Gm2a (GM2 ganglioside activator) in Rattus norvegicus

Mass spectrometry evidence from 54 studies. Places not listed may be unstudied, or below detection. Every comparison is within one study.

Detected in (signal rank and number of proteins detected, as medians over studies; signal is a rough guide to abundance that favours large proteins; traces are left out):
- kidney tubules — #16 of 5900 (1 study)
- NR8383 cells — #39 of 6000 (1 study)
- Sertoli cells — #48 of 4400 (1 study)
- glomerulus — #63 of 6200 (1 study)
- kidney — #170 of 6200 (4 studies, 37 to 320)
- bone marrow mesenchymal stromal cells — #330 of 7300 (1 study)
- saliva — #80 of 360 (1 study)
- urine — #220 of 1900 (1 study)
- cerebrospinal fluid — #140 of 480 (1 study)
- testis — #490 of 4400 (2 studies, 410 to 560)
- heart primordium — #630 of 7200 (1 study)
- spermatocytes — #520 of 4300 (1 study)
- lung — #940 of 7600 (2 studies, 760 to 1100)
- spermatids — #780 of 4200 (1 study)
- atrial cardiomyocytes — #1000 of 4400 (1 study)
- liver — #1100 of 3700 (7 studies, 480 to 1600)
- prostate — #1100 of 3900 (1 study)
- liver microtissues — #550 of 880 (1 study)
- skeletal muscle — #1100 of 3400 (1 study)
- submandibular gland — #1400 of 4700 (1 study)
- trigeminal ganglion — #1500 of 4800 (1 study)
- primitive heart tube — #1900 of 7100 (1 study)
- cardiomyocytes — #1600 of 4700 (2 studies, 1500 to 1700)
- cardiomyocyte-neuron co-culture — #1200 of 2500 (1 study)
- ovary — #1200 of 2400 (1 study)
- colon — #1200 of 1800 (1 study)
- primary hepatocytes — #1300 of 2200 (1 study)
- PC12 cells — #1800 of 3700 (2 studies, 1700 to 1900)
- cortical neurons — #2100 of 4700 (1 study)
- frontal cortex — #2800 of 6700 (1 study)
- brain — #2800 of 6100 (2 studies, 2400 to 3100)
- cerebral cortex — #2300 of 3900 (1 study)
- hippocampus — #3100 of 6800 (4 studies, 2500 to 3700)
- neurointermediate lobe of pituitary — #3600 of 7400 (2 studies, 2900 to 4300)
- nucleus accumbens — #3500 of 5900 (2 studies, 2500 to 4600)
- left atrium — #3500 of 5600 (1 study)
- right atrium — #3600 of 5700 (1 study)
- right ventricle — #3500 of 5300 (1 study)
- cultured neuronal cells — #4000 of 6300 (1 study)
- INS-1E cells — #6800 of 10000 (1 study)

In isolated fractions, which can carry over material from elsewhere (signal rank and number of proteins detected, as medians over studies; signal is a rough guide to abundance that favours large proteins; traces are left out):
- outer renal cortex, depleted of abundant proteins — #79 of 1500 (1 study)
- juxtamedullary renal cortex, depleted of abundant proteins — #120 of 1500 (1 study)
- cultured neuronal cells, culture medium — #440 of 2900 (1 study)
- kidney, mitochondria — #240 of 810 (1 study)
- liver, microsomes — #1500 of 5400 (1 study)

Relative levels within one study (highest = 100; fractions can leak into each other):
- kidney 100, testis 14, lung 10, skeletal muscle 6

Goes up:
- right cerebral cortex of adult rats; MCAO with 7 days reperfusion vs sham: 5.3× (n=4)
- colon tissue of rats; TNBS-induced ulcerative colitis vs untreated control: 2.8× (n=3)
- membrane-enriched fraction of rat L6 myoblast cell line differentiated into myotubes; 3 days of differentiation vs undifferentiated myoblasts: 1.4× (n=3)
- liver of male Sprague-Dawley rats; pork protein diet vs casein diet: 2.2× (n=10)
- primary cells from DMBA-induced mammary tumours of female Wistar rats, expanded in culture; 3D spheroid culture vs 2D monolayer culture: 2× (n=5)
- rat RCS chondrosarcoma cells; Torin1 vs untreated, wild type: 1.9× (n=4)
- rat RCS chondrosarcoma cells; Torin1 vs untreated, Fam134a knockout: 1.7× (n=4)
- urine of rats; BAC-LRRK2 G2019S vs wild type: 4.9× (n=8)

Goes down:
- angiotumoroids of primary rat breast tumor cells co-cultured with adipose-derived microvascular fragments in low-attachment culture vs spheroids of rat adipose-derived microvascular fragments grown in low-attachment culture; angiotumoroid (tumor cells plus microvascular fragments) vs microvascular fragment spheroid: 1.6× (n=4)
- colonic epithelial cells isolated from male Wistar Munich rats; bile acid diet (1% w/w, 10 days) vs control diet: 1.5× (n=5)
- primary rat hepatocytes in culture; 2 µM tebufenpyrad (24 h) vs DMSO solvent control: 1.5× (n=3)

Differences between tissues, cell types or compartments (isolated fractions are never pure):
- Rattus norvegicus; brain vs liver: 2.8× lower (n=3)
- femoral bone tissue of rats; defect callus with scaffold vs contralateral bone, diabetic rats, 21 days: 1.5× higher (n=4)
- Rattus norvegicus; kidney vs liver: 9.8× higher (n=3)
- Rattus norvegicus; tubules vs glomeruli, after ex vivo perifusion: 4.8× higher (n=3)
- Rattus norvegicus; lung vs kidney: 11× lower (n=4)
- Rattus norvegicus; leg muscle vs kidney: 14× lower (n=4)
- Rattus norvegicus; testis vs kidney: 6.7× lower (n=4)